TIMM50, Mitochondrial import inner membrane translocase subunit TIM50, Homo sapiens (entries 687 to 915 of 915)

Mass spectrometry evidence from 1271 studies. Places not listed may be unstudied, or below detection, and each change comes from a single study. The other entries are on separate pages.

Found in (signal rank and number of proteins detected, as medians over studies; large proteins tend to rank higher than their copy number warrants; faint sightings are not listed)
  pheochromocytoma cells [no. 2300 of 3600 (1 study)]
  HFFF2 cells (Homo sapiens with Human betaherpesvirus 5) [no. 3200 of 6800 (1 study)]
  fibroblasts (Homo sapiens with Murine respirovirus) [no. 3300 of 7300 (1 study)]
  bronchoalveolar lavage fluid [no. 2700 of 4600 (1 study)]
  meibomian gland carcinoma cells [no. 2400 of 3800 (1 study)]
  renal proximal tubular epithelial cells (Homo sapiens with BK polyomavirus) [no. 3400 of 7500 (1 study)]
  urinary bladder [no. 2700 of 4600 (1 study)]
  metastatic pancreatic ductal adenocarcinoma tumor [no. 3400 of 7000 (1 study)]
  articular chondrocytes [no. 3500 of 7200 (1 study)]
  skin [no. 2800 of 4700 (3 studies, 2500 to 3500)]
  NCI-H929 cells [no. 3800 of 8500 (1 study)]
  pancreas [no. 3200 of 6200 (3 studies, 2100 to 3300)]
  exocrine pancreas parenchyma [no. 3200 of 5900 (1 study)]
  neutrophils [no. 2900 of 5000 (1 study)]
  iPSC-derived retinal pigment epithelium [no. 3600 of 7600 (1 study)]
  T2 cells [no. 2800 of 4700 (1 study)]
  brain organoids (Homo sapiens with Oropouche virus) [no. 3000 of 5200 (1 study)]
  cultured breast cell line [no. 3500 of 6900 (1 study)]
  osteoblasts [no. 3600 of 7100 (1 study)]
  mesangial cells [no. 3600 of 6800 (1 study)]
  LNCaP AI cells [no. 3500 of 6700 (1 study)]
  stem cell-derived islets [no. 3000 of 4700 (1 study)]
  JJN-3 cells [no. 4000 of 8400 (1 study)]
  blood platelets [no. 2800 of 4100 (1 study)]
  AC16 cells (Homo sapiens with Severe acute respiratory syndrome coronavirus 2) [no. 2900 of 4400 (1 study)]
  vertebra [no. 3300 of 5700 (1 study)]
  HFFF2 cells [no. 3700 of 6700 (1 study)]
  colon goblet cells [no. 3700 of 6800 (1 study)]
  medulloblastoma tumor [no. 4100 of 8300 (1 study)]
  THP-1 macrophages (Homo sapiens with Vaccinia virus) [no. 3900 of 7200 (1 study)]
  carotid atherosclerotic plaque [no. 3000 of 4400 (1 study)]
  dental pulp stem cells [no. 3000 of 4400 (1 study)]
  skull [no. 3300 of 5100 (1 study)]
  colorectal adenoma [no. 3300 of 5200 (2 studies, 3100 to 3600)]
  transplanted colon organoids [no. 3200 of 4700 (1 study)]
  aortic smooth muscle cells [no. 3500 of 5300 (1 study)]
  pleura [no. 3700 of 5500 (1 study)]
  pelvis [no. 3700 of 5400 (1 study)]
  HaCaT cells (Homo sapiens with Human alphaherpesvirus 1) [no. 3900 of 5800 (1 study)]
  choroid plexus organoids [no. 4200 of 6300 (1 study)]
  iPSC-derived midbrain progenitor cells [no. 4500 of 6700 (1 study)]

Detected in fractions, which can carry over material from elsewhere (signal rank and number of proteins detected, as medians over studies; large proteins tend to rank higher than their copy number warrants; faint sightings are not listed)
  HEK293T cells, mitochondria [no. 94 of 2800 (3 studies, 81 to 140)]
  induced pluripotent stem cells, mitochondria-enriched membranes [no. 110 of 3300 (1 study)]
  HAP1 cells, mitochondria [no. 140 of 2700 (1 study)]
  SHEP21N cells, membranes [no. 160 of 3200 (1 study)]
  HEK293 cells, polysome fractions 11-20 [no. 130 of 2300 (1 study)]
  HCT116 cells, mitochondria [no. 130 of 1900 (2 studies, 110 to 160)]
  HEK293 cells, mitochondria [no. 170 of 2900 (7 studies, 65 to 260)]
  U2OS cells, mitochondrial membranes [no. 200 of 3600 (1 study)]
  HEK293 cells, polysome fractions 9-10 [no. 190 of 2900 (1 study)]
  H1299 cells, nuclear inclusions [no. 230 of 3300 (1 study)]
  HEK293F cells, microsomes [no. 250 of 3500 (1 study)]
  K562 cells, mitochondria insoluble fraction [no. 230 of 2700 (1 study)]
  HEK293 cells, exported nanoparticle-condensate complexes [no. 230 of 2500 (1 study)]
  glioblastoma cells, mitochondria-associated membranes [no. 410 of 7500 (1 study)]
  U2OS cells, mitochondria-enriched membranes [no. 300 of 3900 (1 study)]
  MDA-MB-231 cells, membranes [no. 320 of 4300 (1 study)]
  SK-N-BE(2)-C cells, plasma membrane [no. 350 of 4900 (1 study)]
  umbilical vein endothelial cells, mitochondria (Homo sapiens with Acinetobacter baumannii) [no. 280 of 2600 (1 study)]
  SK-N-AS cells, plasma membrane [no. 380 of 4400 (1 study)]
  IMR-5 cells, plasma membrane [no. 390 of 4500 (1 study)]
  HEK293T cells, mitoribosomes [no. 150 of 580 (1 study)]
  K562 cells, mitochondria [no. 360 of 3100 (1 study)]
  neuroblastoma xenograft, plasma membrane [no. 420 of 4300 (1 study)]
  U2OS cells, mitochondria [no. 300 of 2100 (1 study)]
  umbilical vein endothelial cells, mitochondria [no. 380 of 2900 (1 study)]
  HEK293 cells, soluble fraction [no. 470 of 4300 (1 study)]
  IMR-90 cells, insoluble fraction [no. 620 of 7300 (1 study)]
  NLF cells, plasma membrane [no. 490 of 4300 (1 study)]
  myeloma cell lines, cell surface [no. 220 of 850 (1 study)]
  NCI-H358 tumoroids, extracellular matrix extract [no. 380 of 2500 (1 study)]
  MOLM-13 cells, mitochondria [no. 360 of 2100 (1 study)]
  MIA PaCa-2 cells, membranes [no. 380 of 2300 (1 study)]
  PANC-1 cells, cell surface [no. 310 of 1400 (1 study)]
  IMR-90 cells, soluble fraction [no. 680 of 7100 (1 study)]
  SK-BR-3 cells, membranes [no. 410 of 2500 (1 study)]
  SH-SY5Y cells, plasma membrane [no. 560 of 4600 (1 study)]
  AMO-1 cells, cell surface [no. 500 of 3000 (2 studies, 500 to 510)]
  NCCIT cells, membranes [no. 550 of 3400 (1 study)]
  Jurkat cells, nucleus [no. 420 of 1900 (1 study)]
  Kelly cells, plasma membrane [no. 560 of 3400 (1 study)]
  SH-SY5Y cells, mitochondria [no. 530 of 3000 (1 study)]
  K562 cells, mitochondria soluble fraction [no. 460 of 2200 (1 study)]
  Caco-2 cells, membranes [no. 500 of 2600 (1 study)]
  PC-3 cells, membranes [no. 680 of 4600 (1 study)]
  lung adenocarcinoma cell lines, membranes [no. 500 of 2200 (1 study)]
  NCI-H358 cells in decellularized lung scaffold, extracellular matrix extract (Homo sapiens with Rattus norvegicus) [no. 590 of 3000 (1 study)]
  fetal cortex cerebroids, insoluble extracellular matrix fraction [no. 540 of 2500 (1 study)]
  HCT116 cells, membranes [no. 530 of 2400 (1 study)]
  K562 cells, NP-40-soluble fraction [no. 800 of 5400 (1 study)]
  fibroblasts, mitochondria-enriched membranes [no. 600 of 3100 (1 study)]
  N/TERT keratinocytes, cell surface [no. 580 of 2800 (1 study)]
  PNT2 cells, membranes [no. 630 of 3000 (1 study)]
  BEAS-2B cells, cytoplasm [no. 720 of 3800 (1 study)]
  fibroblasts, mitochondria [no. 570 of 2300 (1 study)]
  MM.1S cells, cell surface [no. 640 of 2900 (1 study)]
  MDS-L cells, nucleus [no. 580 of 2400 (1 study)]
  SiHa cells, cytoplasm [no. 570 of 2200 (1 study)]
  retinal pigment epithelium, mitochondria-enriched fraction [no. 800 of 4100 (1 study)]
  PANC-1 cells, culture medium [no. 700 of 2800 (1 study)]
  T128 cells, cell surface [no. 710 of 2800 (1 study)]
  glomerulus, cellular fraction [no. 660 of 2300 (1 study)]
  pancreatic cancer cell lines, nucleus [no. 740 of 2800 (1 study)]
  HCT116 cells, nucleus [no. 1000 of 4700 (1 study)]
  rhabdomyosarcoma cells, membranes [no. 990 of 4500 (1 study)]
  HEK293 cells, nucleoplasm [no. 880 of 3400 (1 study)]
  HEK293F cells, nucleus [no. 1100 of 5100 (1 study)]
  LAPC-4 cells, extracellular vesicles [no. 1200 of 5600 (1 study)]
  HEK293F cells, cytoplasm [no. 1300 of 5700 (1 study)]
  iPSC-derived cardiac fibroblast matrix, decellularized extracellular matrix [no. 1300 of 5700 (1 study)]
  kidney organoids, cellular fraction [no. 1100 of 4100 (1 study)]
  metastatic melanoma tissue, extracellular vesicles [no. 1400 of 6000 (1 study)]
  MDA-MB-231 cells, nucleus [no. 1200 of 4600 (1 study)]
  NGP cells, plasma membrane [no. 1400 of 5500 (1 study)]
  fibroblasts, organelles [no. 1600 of 6700 (1 study)]
  NB-EBC1 cells, plasma membrane [no. 1500 of 5000 (1 study)]
  Huh7 cells, cytoplasm [no. 1600 of 5700 (1 study)]
  fibroblasts, organelles (Homo sapiens with Murine respirovirus) [no. 1900 of 6700 (1 study)]
  angular gyrus, sarkosyl-insoluble fraction [no. 2100 of 7500 (1 study)]

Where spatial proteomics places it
  mitochondrion [U2OS cells, NCI-H1568 cells, NCI-H1975 cells, NCI-H2009 cells, NCI-H727 cells, Flp-In 293 cells, MRC-5 cells, fibroblasts, liver, HEK293 cells, SGBS adipocytes, THP-1 cells, iNeurons, iPSC-CMs, CFBE41o- cells, A549 cells]

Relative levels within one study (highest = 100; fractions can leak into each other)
  HCC1599 cells 100, MDA-MB-468 cells 75, HCC1937 cells 67, HCC2157 cells 58, down to SUM185PE cells 55
  induced pluripotent stem cells 100, neural progenitor cells 29, cortical neurons 16
  BEL-1 cells cell surface 100, BV-173 cells cell surface 94, SUP-B15 cells cell surface 79, KOPN-8 cells cell surface 74, down to EBV B lymphoblastoid cells cell surface 47
  UT-7 cells 100, HL-60 cells 79, PLB-985 cells 78, KG-1a cells 77, down to MM1 cells 33
  G-361 cells 100, SH-4 cells 75, SK-MEL-1 cells 64, SK-MEL-3 cells 54, down to A375 cells 35
  SU.86.86 cells 100, TT cells 37, KYSE-270 cells 21, COR-L24 cells 13
  fractions of trophectoderm stem cells: nanovesicles 100, whole 38
  U2OS cells 100, HEK293T cells 81, HCT116 cells 68, RPE1 cells 54
  HuH-1 cells 100, Hep3B cells 71, PLC/PRF/5 cells 65, HepG2 cells 63, down to SNU-387 cells 35
  K562 cells 100, SK-MEL-2 cells 99, BLM cells 72, Jurkat cells 62, down to SK-MEL-147 cells 25
  PANC-1 cells 100, MIA PaCa-2 cells 16, AsPC-1 cells 11, Panc 10.05 cells 9, down to SW1990 cells 4
  HuH-1 cells 100, Hep3B cells 70, PLC/PRF/5 cells 64, HepG2 cells 63, down to SNU-387 cells 34
  GIN31 cells 100, astrocytes 67, GIN28 cells 66, GIN8 cells 42
  NIH:OVCAR-3 cells 100, KURAMOCHI cells 28, OVSAHO cells 26, JHOC-5 cells 19, down to ES-2 cells 11
  MOLM-16 cells 100, K562 cells 60, NOMO-1 cells 44
  fractions of MDA-MB-231 cells: motile vesicles 100, blebbisomes 89, large extracellular vesicles 16, small extracellular vesicles 1

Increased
  primary B cells isolated from human peripheral blood and cultured | EBV infection (2 days) vs uninfected | 1.6-fold (n=3)
  primary B cells isolated from human peripheral blood and cultured | EBV infection (4 days) vs uninfected | 2-fold (n=3)
  primary B cells isolated from human peripheral blood and cultured | EBV infection (7 days) vs uninfected | 1.7-fold (n=3)
  primary B cells isolated from human peripheral blood and cultured | EBV infection (14 days) vs uninfected | 1.5-fold (n=3)
  primary B cells isolated from human peripheral blood and cultured | EBV infection (28 days) vs uninfected | 1.7-fold (n=3)
  human bone marrow-derived mesenchymal stromal cells expanded in culture | adipogenic differentiation (14 days) vs undifferentiated | 2.2-fold (n=5)
  colorectal adenocarcinoma tissue of colorectal cancer patients vs colonic mucosa of colorectal cancer patients | colorectal adenocarcinoma vs matched benign colonic mucosa | 1.6-fold (n=15)
  normal human dermal fibroblasts cultured in vitro | conversion into adipocyte-like cells vs non-converted fibroblasts | 2.9-fold (n=6)
  human neocortex-derived neuroepithelial stem cell cultures | 90 days of differentiation vs undifferentiated stem cells | 1.5-fold (n=3)
  adipocytes differentiated in culture from stromal vascular fraction cells of human subcutaneous adipose tissue | rosiglitazone vs solvent control | 3.4-fold (n=7)
  laser-microdissected epithelial cells from human fallopian tube lesions and high-grade serous carcinoma | invasive carcinoma vs FOXJ1-negative epithelium | 1.7-fold (n=6)
  human Flp-In T-REx 293 (HEK293) cells | TIMM50 wild-type re-expression (doxycycline) vs TIMM50 mutant | 5.1-fold (n=3)
  human HFF-1 foreskin fibroblasts | HCMV infection (72 h) vs mock, in wild-type cells | 1.5-fold (n=4)
  human HT-1080 cells | PSTK knockout vs wild type | 1.6-fold (n=5)
  H9 human embryonic stem cells differentiating into induced neurons by NGN2 induction | day 1 vs day 0 of neuronal differentiation | 1.3-fold (n=2)
  H9 human embryonic stem cells differentiating into induced neurons by NGN2 induction | day 2 vs day 0 of neuronal differentiation | 1.5-fold (n=2)
  human induced pluripotent stem cells 201B7 vs human dermal fibroblasts HDF1388 in culture | iPSC 201B7 vs parental dermal fibroblasts | 1.5-fold (n=3)
  human KOLF2.1J iPSCs differentiated into neurons in culture | day 7 of neuronal differentiation vs undifferentiated iPSCs | 1.6-fold (n=5)
  human NGN3-inducible iPSC-derived neurons (NGN3m line) differentiated in culture | day 3 vs day 0 of doxycycline-induced NGN3 differentiation | 1.7-fold (n=3)
  human NGN3-inducible iPSC-derived neurons (NGN3m line) differentiated in culture | day 5 vs day 0 of doxycycline-induced NGN3 differentiation | 2.2-fold (n=3)
  human Ff-I01 iPSCs differentiated into hepatocyte-like cells in 2D culture | day 7 of differentiation vs day 0 iPSCs | 1.6-fold (n=3)
  human Ff-I01 iPSCs differentiated into hepatocyte-like cells in 2D culture | day 13 of differentiation vs day 0 iPSCs | 1.6-fold (n=3)
  human Ff-I01 iPSCs differentiated into hepatocyte-like cells in 2D culture | day 17 of differentiation vs day 0 iPSCs | 2.1-fold (n=2)
  immune cell-depleted cell pellets (tumor, hepatocyte and stromal cells) from liver tissue of patients with hepatocellular carcinoma | hepatocellular carcinoma tumor vs adjacent non-tumorous liver | 1.7-fold (n=29)
  human LNCaP prostate cancer cells vs human RWPE-1 benign prostate epithelial cells | LNCaP prostate cancer cells vs benign RWPE-1 cells, both in MEM | 1.8-fold (n=3)
  human MM.1S multiple myeloma cells | E14 (1 µM, 18 h) vs DMSO | 2.2-fold (n=4)
  formalin-fixed paraffin-embedded pancreas tissue from people | pancreatoblastoma vs normal | 1.5-fold (n=9)
  human SH-SY5Y neuroblastoma cells | differentiation for 10 days vs undifferentiated, wild type | 1.6-fold (n=3)
  vastus lateralis muscle biopsies of sedentary adults with overweight or obesity | 8 weeks of endurance training (resting biopsy) vs baseline resting | 1.7-fold (n=25)
  full-thickness skin biopsies from leg wounds of healthy older adults | 2 days after wounding vs 1 day after wounding | 1.6-fold (n=14)
  patient-derived SU-DIPGXIII diffuse midline glioma cells | FB23-2 (8 µM, 24 h) vs DMSO | 2.1-fold (n=3)
  human SW620 colorectal cancer cells | oxaliplatin vs untreated, both with OGT knockdown | 3-fold (n=3)
  in vitro stimulated primary human T cells | chronic vs acute stimulation at day 6 | 1.7-fold (n=3)
  in vitro stimulated primary human T cells | chronic vs acute stimulation at day 8 | 2-fold (n=3)
  PMA-differentiated human THP-1 macrophages vs human THP-1 cells | PMA-differentiated M0 macrophages vs undifferentiated THP-1 monocytes | 1.8-fold (n=3)
  human UM-Chor1 chordoma cells expressing Cas9 | TBXT-inhibiting DARPin D4 vs control DARPin E3_5, both with non-targeting sgRNA | 2.6-fold (n=3)
  human UM-Chor1 chordoma cells expressing Cas9 | TBXT-inhibiting DARPin D4 vs control DARPin E3_5, both with IGFBP3 knockout | 2.1-fold (n=3)

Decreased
  human 22Rv1 prostate cancer cells | PeS-9 (4 µM, 48 h) vs DMSO vehicle | 1.7-fold (n=3)
  human 22Rv1 prostate cancer cells vs human RWPE-1 benign prostate epithelial cells | 22Rv1 prostate cancer cells vs benign RWPE-1 cells, both in MEM | 1.7-fold (n=3)
  brain organoids derived from human induced pluripotent stem cells | prototypic OROV BeAn infection vs mock | 1.6-fold (n=3)
  brain organoids derived from human induced pluripotent stem cells | novel reassortant OROV infection vs mock | 1.6-fold (n=3)
  human BT-549 breast cancer cells vs human MCF-10A breast epithelial cells | BT-549 triple-negative breast cancer cells vs non-tumorigenic MCF-10A cells | 1.8-fold (n=9)
  human cerebral organoids derived from stem cells | day 43 vs day 0 of differentiation | 1.4-fold (n=4)
  human cerebral organoids derived from stem cells | day 70 vs day 0 of differentiation | 1.6-fold (n=4)
  human cerebral organoids derived from stem cells | day 120 vs day 0 of differentiation | 1.8-fold (n=4)
  human HEK293 cells | MFN2 knockout vs wild type | 1.5-fold (n=5)
  human HEK293 cells | COX6B1 knockout vs wild type | 1.6-fold (n=3)
  human HEK293T cells | chronic heat stress 39 °C for 4 days vs 37 °C, Hsp90α knockout | 1.6-fold (n=3)
  human induced pluripotent stem cells undergoing hepatogenic differentiation | day 12 of hepatogenic differentiation vs day 0 undifferentiated | 1.5-fold (n=4)
  immature hepatocytes (day 16 of differentiation) derived from human embryonic stem cells | HNF4A DNA-binding domain deletion vs wild type, at day 16 | 1.5-fold (n=4)
  human HL-60 clone 15 cells | sodium butyrate (0.5 mM, 5 days) vs undifferentiated | 1.7-fold (n=4)
  human HT-29 colorectal adenocarcinoma cells | 25 µM mitragynine (24 h) vs DMSO vehicle | 1.5-fold (n=5)
  human imBMEP-A immortalized bone marrow erythroid progenitor cells | day 7 vs day 0 of differentiation | 2.9-fold (n=8)
  human JMSU1 bladder cancer cells | erdafitinib-resistant vs parental | 1.5-fold (n=3)
  human K029A melanoma cells | chronic BRAF-inhibitor resistant vs parental, both DMSO-treated | 1.7-fold (n=3)
  lysosomes isolated by Lyso-IP from human K562 CRISPRi cells (total lysosomal extract) | ATP6V1E1 knockdown vs non-targeting control | 1.3-fold (n=3)
  human LUHMES cells differentiated towards neurons in culture | day 15 of differentiation vs day 0, wild type | 2.5-fold (n=3)
  human MCF-7 breast cancer cells FACS-sorted from 3D spheroids | co-culture with neural progenitor cells vs spheroids alone | 2.1-fold (n=4)
  human MCF7 breast cancer cells | STARD7 shRNA knockdown vs control shRNA | 1.6-fold (n=3)
  human MDA-MB-231 breast cancer cells | palbociclib (7 days) vs DMSO, in serum-containing medium | 1.4-fold (n=2)
  human MDA-MB-231 breast cancer cells vs human MCF-10A breast epithelial cells | MDA-MB-231 triple-negative breast cancer cells vs non-tumorigenic MCF-10A cells | 1.9-fold (n=9)
  neural progenitor cells differentiated from human induced pluripotent stem cells vs human induced pluripotent stem cells | neural progenitor cells vs pluripotent stem cells | 2.7-fold (n=6)
  3D neural stem cell spheroids derived from human SBAD2 iPSCs by neural induction vs human SBAD2 induced pluripotent stem cells | day 21 neural stem cells vs day 0 iPSCs | 1.6-fold (n=5)
  human high-grade serous ovarian cancer cells | BCL2 inhibitor (72 h) vs DMSO | 2.5-fold (n=3)
  human high-grade serous ovarian cancer cells | MEK inhibitor (72 h) vs DMSO | 2-fold (n=3)
  human RD embryonal rhabdomyosarcoma cells | STAU1 knockdown vs control | 1.6-fold (n=3)
  human ReNcell neural stem cells differentiated into neurons | day 8 vs day 0 of neuronal induction, 2D culture | 1.7-fold (n=2)
  human ReNcell neural stem cells differentiated into neurons | day 18 vs day 0 of neuronal induction, 2D culture | 1.4-fold (n=2)
  human ReNcell neural stem cells differentiated into neurons | day 8 vs day 0 of neuronal induction, 3D culture | 1.5-fold (n=2)
  human ReNcell neural stem cells differentiated into neurons | day 18 vs day 0 of neuronal induction, 3D culture | 1.4-fold (n=2)
  sonicate fluid from arthroplasty components removed at revision surgery from people | periprosthetic joint infection vs non-infectious arthroplasty failure | 2.2-fold (n=24)
  human SW620 colorectal adenocarcinoma cells vs human SW480 colorectal adenocarcinoma cells | SW620 vs SW480 cells | 1.4-fold (n=3)
  human naive pluripotent stem cells differentiated in 2D culture toward trophectoderm | 2% DMSO vs N2B27 medium without DMSO | 1.5-fold
  human U251 glioblastoma cells under continuous temozolomide treatment | temozolomide for 6 days vs untreated | 1.7-fold (n=5)

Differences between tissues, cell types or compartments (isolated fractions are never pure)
  Homo sapiens | embryonal carcinoma cells vs foreskin fibroblasts | 1.5-fold higher (n=3)
  extracellular vesicles isolated by density gradient from postmortem brain tissue of individuals with Alzheimer's disease | density fraction 7 (mitochondria-enriched EVs) vs fraction 4 (endo-lysosomal-enriched EVs) | 9.8-fold higher (n=8)
  Homo sapiens CD4+ T cells | membrane/organelle fraction vs cytosol, resting cells | 4.3-fold higher (n=3)
  Homo sapiens cultured cells | nucleus vs cytoplasm in mock-infected cells | 2.4-fold lower (n=4)
  Homo sapiens | fibroblasts vs iPSCs | 1.4-fold lower (n=3)
  Homo sapiens foreskin fibroblasts | nuclear vs cytoplasmic fraction, mock-infected | 4.5-fold lower (n=3)
  human HEK293T cells expressing cleavable epitope-tagged REEP5 | microsomes vs cell lysate | 2.2-fold lower (n=3)
  Homo sapiens | HepG2 cells vs PH5CH hepatocytes | 1.6-fold higher (n=3)
  Homo sapiens | HLE cells vs PH5CH hepatocytes | 1.6-fold higher (n=3)
  extracellular vesicles from conditioned medium of human Jurkat cells | 30,000 g pellet vs 10,000 g pellet | 4.3-fold lower (n=3)
  extracellular vesicles from conditioned medium of human Jurkat cells | 100,000 g pellet vs 10,000 g pellet | 5.4-fold lower (n=3)
  Homo sapiens | KURAMOCHI vs NIHOVCAR3 cells | 3.6-fold lower (n=6)
  Homo sapiens | KURAMOCHI vs CAOV3 cells | 2-fold higher (n=6)
  Homo sapiens | liver sinusoidal endothelial cells vs hepatocytes | 2.1-fold lower (n=3)
  Homo sapiens | MCF-7 vs HEK293 cells | 2.4-fold lower (n=3)
  extracellular vesicles from human MDA-MB-231 breast cancer cells | MoVes vs small EVs | 110-fold higher (n=3)
  Homo sapiens | RKO cells vs iPSCs | 1.4-fold higher (n=3)
  human SW620 colorectal cancer cells | small membrane-bound remnants vs cell lysate | quantified only in SW620 lysate (n=3)
  Homo sapiens trophectoderm stem cells | extruded nanovesicles vs whole cell lysate | 2.2-fold higher (n=5)